# CELE_Y69A2AR.18 (F-ATPase gamma subunit), Caenorhabditis elegans

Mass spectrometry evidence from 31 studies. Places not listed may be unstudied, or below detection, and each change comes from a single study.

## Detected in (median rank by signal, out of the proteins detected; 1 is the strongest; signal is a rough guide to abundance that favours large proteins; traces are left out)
- whole animal: no. 140 of 4700 (4 studies, 110 to 410)
- dauer larva: no. 110 of 3100 (1 study)
- whole organism: no. 140 of 4100 (6 studies, 36 to 230)
- larva: no. 140 of 3300 (1 study)
- adult worm: no. 120 of 2100 (1 study)
- whole body: no. 150 of 3300 (8 studies, middle half 130 to 220)
- intestine: no. 120 of 2100 (1 study)
- L4 larva: no. 120 of 1700 (1 study)
- germline: no. 81 of 720 (1 study)
- young adult: no. 170 of 3000 (4 studies, 43 to 340)
- whole worm: no. 120 of 1400 (1 study)
- gonad: no. 180 of 2500 (1 study)
- embryo: no. 750 of 1900 (1 study)

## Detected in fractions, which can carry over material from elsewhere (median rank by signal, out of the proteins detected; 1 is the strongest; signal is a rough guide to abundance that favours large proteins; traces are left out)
- whole animal, insoluble fraction: no. 76 of 3900 (1 study)
- whole animal, polysomes: no. 85 of 2900 (1 study)
- whole-animal lysate, insoluble fraction: no. 83 of 2700 (1 study)
- whole-animal lysate, soluble fraction: no. 280 of 4000 (1 study)

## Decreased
- single whole adult Caenorhabditis elegans worms | adult day 10 vs adult day 1 | 1.6× (n=10)
- embryo extracts of C. elegans expressing GFP-tagged SNA-2 and auxin-degron-tagged SNA-3 | 5-Ph-IAA-AM (SNA-3 degron depletion) vs DMSO | 1.6× (n=2)
- soluble fraction of lysate from non-synchronized hsp-17 deletion Caenorhabditis elegans heated at 37 °C | added Sip1 vs no added chaperone | 1.8× (n=4)
- whole adult C. elegans worms | day 15 vs day 1 of adulthood, wild type | 1.6× (n=4)

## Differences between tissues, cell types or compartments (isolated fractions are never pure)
- Caenorhabditis elegans | gonad vs intestine, single-worm tissue | 1.8× lower (n=6)
- Caenorhabditis elegans | gonad vs intestine, tissue pooled from five worms | 2.2× lower (n=4)
- Caenorhabditis elegans | gonad vs intestine | 3.1× lower (n=3)